**Long-chain-fatty-acid--CoA ligase (GLYMA_01G225200) in Glycine max [I1JAD1]**

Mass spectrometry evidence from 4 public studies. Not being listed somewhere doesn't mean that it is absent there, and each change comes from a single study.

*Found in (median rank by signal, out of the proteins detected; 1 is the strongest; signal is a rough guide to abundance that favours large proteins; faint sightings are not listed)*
  leaf | no. 900 of 4500 (2 studies, 690 to 1100)
  root | no. 1200 of 5500 (1 study)
  radicle | no. 1600 of 3100 (1 study)

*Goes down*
  first trifoliate leaves of soybean (Williams 82) seedlings grown hydroponically | low phosphate vs high phosphate | 1.6-fold (n=3)